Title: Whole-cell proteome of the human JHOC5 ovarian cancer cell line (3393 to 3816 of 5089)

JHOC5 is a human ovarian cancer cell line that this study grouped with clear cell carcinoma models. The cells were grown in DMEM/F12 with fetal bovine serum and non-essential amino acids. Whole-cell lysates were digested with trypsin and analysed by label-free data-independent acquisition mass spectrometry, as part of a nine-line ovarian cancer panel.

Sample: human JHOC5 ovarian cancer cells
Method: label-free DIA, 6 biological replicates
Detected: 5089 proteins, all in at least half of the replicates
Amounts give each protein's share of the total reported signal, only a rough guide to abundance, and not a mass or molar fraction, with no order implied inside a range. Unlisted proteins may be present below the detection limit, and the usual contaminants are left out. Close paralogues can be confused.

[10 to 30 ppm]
symbol,protein
AAMDC,Mth938 domain-containing protein
ACAA1,"3-ketoacyl-CoA thiolase, peroxisomal"
ACAP2,"Arf-GAP with coiled-coil, ANK repeat and PH domain-containing protein 2"
ACBD6,Acyl-CoA-binding domain-containing protein 6
ACSL5,Long-chain-fatty-acid--CoA ligase 5
ACY1,Aminoacylase-1
ADARB1,Double-stranded RNA-specific editase 1
ADNP,Activity-dependent neuroprotector homeobox protein
ADO,2-aminoethanethiol dioxygenase
AGPAT3,1-acyl-sn-glycerol-3-phosphate acyltransferase gamma
AGPAT5,1-acyl-sn-glycerol-3-phosphate acyltransferase epsilon
AIDA,"Axin interactor, dorsalization-associated protein"
AK5,Adenylate kinase isoenzyme 5
AKT1,RAC-alpha serine/threonine-protein kinase
ALDH6A1,"Methylmalonate-semialdehyde/malonate-semialdehyde dehydrogenase [acylating], mitochondrial"
ANAPC1,Anaphase-promoting complex subunit 1
ANK3,Ankyrin-3
ANKFY1,Rabankyrin-5
ANKLE2,Ankyrin repeat and LEM domain-containing protein 2
ANKRD28,Serine/threonine-protein phosphatase 6 regulatory ankyrin repeat subunit A
ANXA8/ANXA8L1,Annexin A8
AP1S2,AP-1 complex subunit sigma-2
APOBEC3B,DNA dC->dU-editing enzyme APOBEC-3B
APPL2,DCC-interacting protein 13-beta
ARFGEF2,Brefeldin A-inhibited guanine nucleotide-exchange protein 2
ARHGEF10,Rho guanine nucleotide exchange factor 10
ARHGEF7,Rho guanine nucleotide exchange factor 7
ATP13A1,Endoplasmic reticulum transmembrane helix translocase
ATP2B1,Plasma membrane calcium-transporting ATPase 1
ATP6V1F,V-type proton ATPase subunit F
BACC1,BPTF-associated chromatin complex component 1
BAG3,BAG family molecular chaperone regulator 3
BCKDHA,"2-oxoisovalerate dehydrogenase subunit alpha, mitochondrial"
BCR,Breakpoint cluster region protein
BLK,Tyrosine-protein kinase Blk
BLOC1S1,Biogenesis of lysosome-related organelles complex 1 subunit 1
BRI3BP,BRI3-binding protein
C11orf54,Ester hydrolase C11orf54
C1GALT1,Glycoprotein-N-acetylgalactosamine 3-beta-galactosyltransferase 1
C4A/C4B,Complement C4-A
C5orf22,UPF0489 protein C5orf22
C8orf33,UPF0488 protein C8orf33
CAMK2D,Calcium/calmodulin-dependent protein kinase type II subunit delta
CASP4,Caspase-4
CASP7,Caspase-7
CCDC25,Coiled-coil domain-containing protein 25
CCDC51,Mitochondrial potassium channel
CDK5,Cyclin-dependent kinase 5
CDYL,Chromodomain Y-like protein
CENPB,Major centromere autoantigen B
CEP131,Centrosomal protein of 131 kDa
CFDP1,Craniofacial development protein 1
CHAC2,Glutathione-specific gamma-glutamylcyclotransferase 2
CHMP6,Charged multivesicular body protein 6
CHURC1,Protein Churchill
CIAO2B,Cytosolic iron-sulfur assembly component 2B
CKAP2L,Cytoskeleton-associated protein 2-like
CLN6,Ceroid-lipofuscinosis neuronal protein 6
CNBP,CCHC-type zinc finger nucleic acid binding protein
CNNM4,Metal transporter CNNM4
CNOT3,CCR4-NOT transcription complex subunit 3
CNOT9,CCR4-NOT transcription complex subunit 9
COG2,Conserved oligomeric Golgi complex subunit 2
COIL,Coilin
COL12A1,Collagen alpha-1(XII) chain
COMMD3,COMM domain-containing protein 3
COMT,Catechol O-methyltransferase
COX15,Heme A synthase COX15
COX7A2L,"Cytochrome c oxidase subunit 7A2-like, mitochondrial"
CRLF3,Cytokine receptor-like factor 3
CST3,Cystatin-C
CTNNAL1,Alpha-catulin
CTSL,Procathepsin L
CUL4B,Cullin-4B
CUSTOS,Protein CUSTOS
CWC27,Spliceosome-associated protein CWC27 homolog
CYP2S1,Cytochrome P450 2S1
DCTD,Deoxycytidylate deaminase
DDX28,Probable ATP-dependent RNA helicase DDX28
DDX49,Probable ATP-dependent RNA helicase DDX49
DERA,Deoxyribose-phosphate aldolase
DGAT1,Diacylglycerol O-acyltransferase 1
DHX36,ATP-dependent DNA/RNA helicase DHX36
DHX8,ATP-dependent RNA helicase DHX8
DIS3L2,DIS3-like exonuclease 2
DMAP1,DNA methyltransferase 1-associated protein 1
DMD,Dystrophin
DNASE2,Deoxyribonuclease-2-alpha
DPP7,Dipeptidyl peptidase 2
DTL,Denticleless protein homolog
DTX3L,E3 ubiquitin-protein ligase DTX3L
DYNLT3,Dynein light chain Tctex-type 3
EARS2,"Nondiscriminating glutamyl-tRNA synthetase EARS2, mitochondrial"
EIF4ENIF1,Eukaryotic translation initiation factor 4E transporter
ELMOD2,ELMO domain-containing protein 2
ELOVL1,Very long chain fatty acid elongase 1
EML3,Echinoderm microtubule-associated protein-like 3
ENDOG,"Endonuclease G, mitochondrial"
ENO3,Beta-enolase
EP300/CREBBP,Histone acetyltransferase p300
EPHB2,Ephrin type-B receptor 2
EPN1,Epsin-1
ERBB2,Receptor tyrosine-protein kinase erbB-2
ERCC6L,DNA excision repair protein ERCC-6-like
ERI3,ERI1 exoribonuclease 3
EXOC2,Exocyst complex component 2
EXOC3,Exocyst complex component 3
EXOC5,Exocyst complex component 5
EXOSC7,Exosome complex component RRP42
FAM162A,Protein FAM162A
FAM20B,Glycosaminoglycan xylosylkinase
FAM83H,Protein FAM83H
FAS,Tumor necrosis factor receptor superfamily member 6
FBXL18,F-box/LRR-repeat protein 18
FBXW11,F-box/WD repeat-containing protein 11
FHL3,Four and a half LIM domains protein 3
FOXK2,Forkhead box protein K2
FYTTD1,UAP56-interacting factor
GALNT1,Polypeptide N-acetylgalactosaminyltransferase 1
GAMT,Guanidinoacetate N-methyltransferase
GATD3,"Glutamine amidotransferase-like class 1 domain-containing protein 3, mitochondrial"
GBP5,Guanylate-binding protein 5
GCA,Grancalcin
GCC1,GRIP and coiled-coil domain-containing protein 1
GDAP2,Ganglioside-induced differentiation-associated protein 2
GGA3,ADP-ribosylation factor-binding protein GGA3
GGCX,Vitamin K-dependent gamma-carboxylase
GLA,Alpha-galactosidase A
GLB1,Beta-galactosidase
GLIPR2,Golgi-associated plant pathogenesis-related protein 1
GLUL,Glutamine synthetase
GNAI1,Guanine nucleotide-binding protein G(i) subunit alpha-1
GNB4,Guanine nucleotide-binding protein subunit beta-4
GNPDA2,Glucosamine-6-phosphate deaminase 2
GPRC5A,Retinoic acid-induced protein 3
GTF2H2/GTF2H2C,General transcription factor IIH subunit 2
GTF2H4,General transcription factor IIH subunit 4
GTPBP1,GTP-binding protein 1
HDHD3,Haloacid dehalogenase-like hydrolase domain-containing protein 3
HDHD5,Haloacid dehalogenase-like hydrolase domain-containing 5
HEATR3,HEAT repeat-containing protein 3
HECTD3,E3 ubiquitin-protein ligase HECTD3
HELLS,Lymphoid-specific helicase
HK2,Hexokinase-2
HMGN5,High mobility group nucleosome-binding domain-containing protein 5
HNF1B,Hepatocyte nuclear factor 1-beta
HS2ST1,Heparan sulfate 2-O-sulfotransferase 1
HSD17B11,Estradiol 17-beta-dehydrogenase 11
HSDL1,Inactive hydroxysteroid dehydrogenase-like protein 1
HSPA13,Heat shock 70 kDa protein 13
IFT27,Intraflagellar transport protein 27 homolog
ILVBL,2-hydroxyacyl-CoA lyase 2
INTS3,Integrator complex subunit 3
ISG15,Ubiquitin-like protein ISG15
ITPK1,Inositol-tetrakisphosphate 1-kinase
ITSN2,Intersectin-2
JUNB,Transcription factor JunB
KIF14,Kinesin-like protein KIF14
KIF22,Kinesin-like protein KIF22
KIRREL1,Kin of IRRE-like protein 1
KNOP1,Lysine-rich nucleolar protein 1
L2HGDH,"L-2-hydroxyglutarate dehydrogenase, mitochondrial"
L3HYPDH,Trans-3-hydroxy-L-proline dehydratase
LAMA5,Laminin subunit alpha-5
LAMB2,Laminin subunit beta-2
LAMTOR2,Ragulator complex protein LAMTOR2
LCLAT1,Lysocardiolipin acyltransferase 1
LDLR,Low-density lipoprotein receptor
LEMD3,Inner nuclear membrane protein Man1
LNPEP,Leucyl-cystinyl aminopeptidase
LOXL2,Lysyl oxidase homolog 2
LRRC57,Leucine-rich repeat-containing protein 57
LRSAM1,E3 ubiquitin-protein ligase LRSAM1
LSM14B,Protein LSM14 homolog B
LTV1,Protein LTV1 homolog
LYAR,Cell growth-regulating nucleolar protein
LYPLA2,Acyl-protein thioesterase 2
LZTFL1,Leucine zipper transcription factor-like protein 1
MAP2K1,Dual specificity mitogen-activated protein kinase kinase 1
MAP2K4,Dual specificity mitogen-activated protein kinase kinase 4
MAP4K5,Mitogen-activated protein kinase kinase kinase kinase 5
MAP7D3,MAP7 domain-containing protein 3
MARK2,Serine/threonine-protein kinase MARK2
MED14,Mediator of RNA polymerase II transcription subunit 14
MED23,Mediator of RNA polymerase II transcription subunit 23
METTL13,eEF1A lysine and N-terminal methyltransferase
METTL3,N(6)-adenosine-methyltransferase catalytic subunit METTL3
MGAT1,"Alpha-1,3-mannosyl-glycoprotein 2-beta-N-acetylglucosaminyltransferase"
MICAL1,[F-actin]-monooxygenase MICAL1
MICAL3,[F-actin]-monooxygenase MICAL3
MORC2,ATPase MORC2
MPDU1,Mannose-P-dolichol utilization defect 1 protein
MPDZ,Multiple PDZ domain protein
MROH1,Maestro heat-like repeat-containing protein family member 1
MRPL14,Large ribosomal subunit protein uL14m
MRPL33,Large ribosomal subunit protein bL33m
MRPL57,Large ribosomal subunit protein mL63
MRPS21,Small ribosomal subunit protein bS21m
MRPS35,Small ribosomal subunit protein mS35
MRRF,"Ribosome-recycling factor, mitochondrial"
MSI2,RNA-binding protein Musashi homolog 2
MTA1,Metastasis-associated protein MTA1
MTA3,Metastasis-associated protein MTA3
MTIF2,"Translation initiation factor IF-2, mitochondrial"
MVB12A,Multivesicular body subunit 12A
MVK,Mevalonate kinase
MYEF2,Myelin expression factor 2
MYO18A,Unconventional myosin-XVIIIa
MYO9B,Unconventional myosin-IXb
MYPN,Myopalladin
MZT2A,Mitotic-spindle organizing protein 2A
NAA20,N-alpha-acetyltransferase 20
NAA30,N-alpha-acetyltransferase 30
NAA35,"N-alpha-acetyltransferase 35, NatC auxiliary subunit"
NBAS,NBAS subunit of NRZ tethering complex
NCAPD3,Condensin-2 complex subunit D3
NDUFA7,NADH dehydrogenase [ubiquinone] 1 alpha subcomplex subunit 7
NECTIN2,Nectin-2
NEK7,Serine/threonine-protein kinase Nek7
NELFA,Negative elongation factor A
NF1,Neurofibromin
NFYC,Nuclear transcription factor Y subunit gamma
NGDN,Neuroguidin
NGLY1,Peptide-N(4)-(N-acetyl-beta-glucosaminyl)asparagine amidase
NLRP2,"NACHT, LRR and PYD domains-containing protein 2"
NOC4L,Nucleolar complex protein 4 homolog
NOP16,Nucleolar protein 16
NOP9,Nucleolar protein 9
NOTCH2,Neurogenic locus notch homolog protein 2
NR3C1,Glucocorticoid receptor
NT5C3B,7-methylguanosine phosphate-specific 5'-nucleotidase
NTMT1,N-terminal Xaa-Pro-Lys N-methyltransferase 1
NUCB2,Nucleobindin-2
NUDCD3,NudC domain-containing protein 3
NUDT1,Oxidized purine nucleoside triphosphate hydrolase
NUDT14,Uridine diphosphate glucose pyrophosphatase NUDT14
NUDT2,Bis(5'-nucleosyl)-tetraphosphatase [asymmetrical]
NUF2,Kinetochore protein Nuf2
NUP58,Nucleoporin p58/p45
OCLN,Occludin
ODR4,Protein odr-4 homolog
OTUD4,OTU domain-containing protein 4
OTUD6B,Deubiquitinase OTUD6B
OVCA2,Esterase OVCA2
PACSIN3,Protein kinase C and casein kinase substrate in neurons protein 3
PARL,"Presenilin-associated rhomboid-like protein, mitochondrial"
PCCB,"Propionyl-CoA carboxylase beta chain, mitochondrial"
PCK2,"Phosphoenolpyruvate carboxykinase [GTP], mitochondrial"
PDP1,"[Pyruvate dehydrogenase [acetyl-transferring]]-phosphatase 1, mitochondrial"
PEX16,Peroxisomal membrane protein PEX16
PEX5,Peroxisomal targeting signal 1 receptor
PFKFB3,"6-phosphofructo-2-kinase/fructose-2,6-bisphosphatase 3"
PHGDH,D-3-phosphoglycerate dehydrogenase
PHLDB1,Pleckstrin homology-like domain family B member 1
PI4KA,Phosphatidylinositol 4-kinase alpha
PIK3R4,Phosphoinositide 3-kinase regulatory subunit 4
PLAU,Urokinase-type plasminogen activator
PLEKHF1,Pleckstrin homology domain-containing family F member 1
PLIN2,Perilipin-2
PLK1,Serine/threonine-protein kinase PLK1
PLPP2,Phospholipid phosphatase 2
PNO1,RNA-binding protein PNO1
POGZ,Pogo transposable element with ZNF domain
POLE4,DNA polymerase epsilon subunit 4
POLR2C,DNA-directed RNA polymerase II subunit RPB3
POP4,Ribonuclease P protein subunit p29
POU2F1,"POU domain, class 2, transcription factor 1"
PPAN,Suppressor of SWI4 1 homolog
PPIL3,Peptidyl-prolyl cis-trans isomerase-like 3
PPIP5K2,Inositol hexakisphosphate and diphosphoinositol-pentakisphosphate kinase 2
PPL,Periplakin
PPP4R2,Serine/threonine-protein phosphatase 4 regulatory subunit 2
PPP4R3B/PPP4R3A,Serine/threonine-protein phosphatase 4 regulatory subunit 3B
PRCC,Proline-rich protein PRCC
PRMT3,Protein arginine N-methyltransferase 3
PRXL2A,Peroxiredoxin-like 2A
PSME3IP1,PSME3-interacting protein
PSMG3,Proteasome assembly chaperone 3
PTER,N-acetyltaurine hydrolase
PTGR2,Prostaglandin reductase 2
PTPN12,Tyrosine-protein phosphatase non-receptor type 12
PTPN14,Tyrosine-protein phosphatase non-receptor type 14
PTPN9,Tyrosine-protein phosphatase non-receptor type 9
PTPRF,Receptor-type tyrosine-protein phosphatase F
QTRT2,Queuine tRNA-ribosyltransferase accessory subunit 2
RAB22A,Ras-related protein Rab-22A
RAB3B,Ras-related protein Rab-3B
RAB5B,Ras-related protein Rab-5B
RAB6B,Ras-related protein Rab-6B
RALGPS2,Ras-specific guanine nucleotide-releasing factor RalGPS2
RBM15,RNA-binding protein 15
RCC1L,RCC1-like G exchanging factor-like protein
RCOR1,REST corepressor 1
RCOR3/RCOR1,REST corepressor 3
RDH10,Retinol dehydrogenase 10
RFT1,Man(5)GlcNAc(2)-PP-dolichol translocation protein RFT1
RHOB,Rho-related GTP-binding protein RhoB
RHOT1,Mitochondrial Rho GTPase 1
RIPK1,Receptor-interacting serine/threonine-protein kinase 1
RNMT,mRNA cap guanine-N(7) methyltransferase
RPS6KA4,Ribosomal protein S6 kinase alpha-4
RPTOR,Regulatory-associated protein of mTOR
RRM2B,Ribonucleoside-diphosphate reductase subunit M2 B
RRP8,Ribosomal RNA-processing protein 8
RUFY1,RUN and FYVE domain-containing protein 1
S100A16,Protein S100-A16
SARM1,NAD(+) hydrolase SARM1
SCAF8,SR-related and CTD-associated factor 8
SCD,Stearoyl-CoA desaturase
SDC4,Syndecan-4
SELENOF,Selenoprotein F
SEMA3C,Semaphorin-3C
SGPL1,Sphingosine-1-phosphate lyase 1
SGSH,N-sulphoglucosamine sulphohydrolase
SHKBP1,SH3KBP1-binding protein 1
SHOC2,Leucine-rich repeat protein SHOC-2
SIGMAR1,Sigma non-opioid intracellular receptor 1
SLC15A4,Solute carrier family 15 member 4
SLC25A12,"Electrogenic aspartate/glutamate antiporter SLC25A12, mitochondrial"
SLC29A1,Equilibrative nucleoside transporter 1
SLC38A1,Sodium-coupled neutral amino acid symporter 1
SLC4A1AP,Kanadaptin
SLCO4A1,Solute carrier organic anion transporter family member 4A1
SLFN11,Schlafen family member 11
SLK,STE20-like serine/threonine-protein kinase
SMAD2,Mothers against decapentaplegic homolog 2
SMAD3,Mothers against decapentaplegic homolog 3
SMARCD2,SWI/SNF-related matrix-associated actin-dependent regulator of chromatin subfamily D member 2
SMC6,Structural maintenance of chromosomes protein 6
SMG8,Nonsense-mediated mRNA decay factor SMG8
SMG9,Nonsense-mediated mRNA decay factor SMG9
SMURF2,E3 ubiquitin-protein ligase SMURF2
SMYD3,Histone-lysine N-methyltransferase SMYD3
SNRPC,U1 small nuclear ribonucleoprotein C
SNX8,Sorting nexin-8
SP100,Nuclear autoantigen Sp-100
SPAG1,Sperm-associated antigen 1
SPAG7,Sperm-associated antigen 7
SPATS2,Spermatogenesis-associated serine-rich protein 2
SPC24,Kinetochore protein Spc24
SPNS1,Protein spinster homolog 1
SPRYD7,SPRY domain-containing protein 7
SPTLC1,Serine palmitoyltransferase 1
SQLE,Squalene monooxygenase
SRA1,Steroid receptor RNA activator 1
SRGAP1,SLIT-ROBO Rho GTPase-activating protein 1
STAM,Signal transducing adapter molecule 1
STAMBP,STAM-binding protein
STAP2,Signal-transducing adaptor protein 2
STAT5B,Signal transducer and activator of transcription 5B
STIM1,Stromal interaction molecule 1
STK38,Serine/threonine-protein kinase 38
STK4/STK3,Serine/threonine-protein kinase 4
STRIP1,Striatin-interacting protein 1
STX6,Syntaxin-6
STX8,Syntaxin-8
STXBP1,Syntaxin-binding protein 1
SUMF1,Formylglycine-generating enzyme
SUN1,SUN domain-containing protein 1
SURF1,Surfeit locus protein 1
SYDE1,Rho GTPase-activating protein SYDE1
SZRD1,SUZ RNA-binding domain-containing
TACC1,Transforming acidic coiled-coil-containing protein 1
TARS2,"Threonine--tRNA ligase, mitochondrial"
TASOR,Protein TASOR
TBC1D23,TBC1 domain family member 23
TDP2,Tyrosyl-DNA phosphodiesterase 2
TELO2,Telomere length regulation protein TEL2 homolog
TIMM10,Mitochondrial import inner membrane translocase subunit Tim10
TJAP1,Tight junction-associated protein 1
TLN2,Talin-2
TMED1,Transmembrane emp24 domain-containing protein 1
TMED5,Transmembrane emp24 domain-containing protein 5
TMEM147,BOS complex subunit TMEM147
TMEM165,Putative divalent cation/proton antiporter TMEM165
TMEM192,Transmembrane protein 192
TMF1,TATA element modulatory factor
TOR1A,Torsin-1A
TP53RK,EKC/KEOPS complex subunit TP53RK
TRAPPC6B,Trafficking protein particle complex subunit 6B
TRIM11,E3 ubiquitin-protein ligase TRIM11
TRIM33,E3 ubiquitin-protein ligase TRIM33
TRIM56,E3 ubiquitin-protein ligase TRIM56
TRMT1L,tRNA (guanine(27)-N(2))-dimethyltransferase
TRNT1,"CCA tRNA nucleotidyltransferase 1, mitochondrial"
TTC39C,Tetratricopeptide repeat protein 39C
TTI2,TELO2-interacting protein 2
TUBA8,Tubulin alpha-8 chain
TXNL4A,Thioredoxin-like protein 4A
UACA,Uveal autoantigen with coiled-coil domains and ankyrin repeats
UBE3A,Ubiquitin-protein ligase E3A
UBQLN2,Ubiquilin-2
UBR5,E3 ubiquitin-protein ligase UBR5
UEVLD,Ubiquitin-conjugating enzyme E2 variant 3
UFSP2,Ufm1-specific protease 2
URB2,Unhealthy ribosome biogenesis protein 2 homolog
URI1,Unconventional prefoldin RPB5 interactor 1
USP19,Ubiquitin carboxyl-terminal hydrolase 19
UTP23,rRNA-processing protein UTP23 homolog
UTP25,U3 small nucleolar RNA-associated protein 25 homolog
VIRMA,Protein virilizer homolog
VPS11,Vacuolar protein sorting-associated protein 11 homolog
VPS18,Vacuolar protein sorting-associated protein 18 homolog
VPS28,Vacuolar protein sorting-associated protein 28 homolog
VPS33A,Vacuolar protein sorting-associated protein 33A
VPS52,Vacuolar protein sorting-associated protein 52 homolog
VRK2,Serine/threonine-protein kinase VRK2
WASH6P,WAS protein family homolog 6
WDFY1,WD repeat and FYVE domain-containing protein 1
WLS,Protein wntless homolog
WTAP,Pre-mRNA-splicing regulator WTAP
XAB2,Pre-mRNA-splicing factor SYF1
XPO4,Exportin-4
XRN1,5'-3' exoribonuclease 1
YIPF5,Protein YIPF5
YLPM1,YLP motif-containing protein 1
YRDC,Threonylcarbamoyl-AMP synthase
YTHDC2,3'-5' RNA helicase YTHDC2
YTHDF1,YTH domain-containing family protein 1
YY1,Transcriptional repressor protein YY1
ZFAND3,AN1-type zinc finger protein 3
ZMPSTE24,CAAX prenyl protease 1 homolog
ZNF280C,Zinc finger protein 280C
ZNF593,Zinc finger protein 593